RNLS – renalase, FAD-dependent amine oxidase in Equus caballus [ENSECAP00000013115]

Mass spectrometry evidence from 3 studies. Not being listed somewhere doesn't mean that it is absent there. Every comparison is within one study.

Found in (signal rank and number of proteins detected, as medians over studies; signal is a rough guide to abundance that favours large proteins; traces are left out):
- left atrium: #940 of 3100 (3 studies, 900 to 1800)
- right atrium: #1400 of 3900 (2 studies, 880 to 1900)
- left ventricle: #1500 of 3600 (2 studies, 900 to 2000)
- right ventricle: #2000 of 4600 (1 study)